## Katanin p60 ATPase-containing subunit A1 (AAA1), Arabidopsis thaliana

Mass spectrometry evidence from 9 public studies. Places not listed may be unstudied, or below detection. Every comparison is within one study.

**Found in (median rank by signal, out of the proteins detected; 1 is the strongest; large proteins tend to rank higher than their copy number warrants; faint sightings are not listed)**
- root — #1700 of 6200 (2 studies, 600 to 2800)
- embryo — #1000 of 1900 (1 study)
- seedling — #2800 of 4900 (3 studies, 1800 to 3000)
- whole plant — #7100 of 10000 (1 study)

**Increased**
- nitrogen starvation vs control with nitrogen, in atg5 knockout, in Arabidopsis thaliana plants: 5× (n=4)
- nitrogen starvation vs control with nitrogen, in atg7 knockout, in Arabidopsis thaliana plants: 7.5× (n=4)
- nitrogen starvation vs control with nitrogen, in atg8 nine-gene mutant, in Arabidopsis thaliana plants: 2.5× (n=4)

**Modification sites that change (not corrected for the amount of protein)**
- K43 ubiquitination (K-ε-GG) (Q9SEX2): dexamethasone (10 µM, 6 h, VND7 induction) vs mock, in VND7-VP16-GR line, in 10-day-old Arabidopsis thaliana seedlings: quantified only in VND7 DEX (n=4)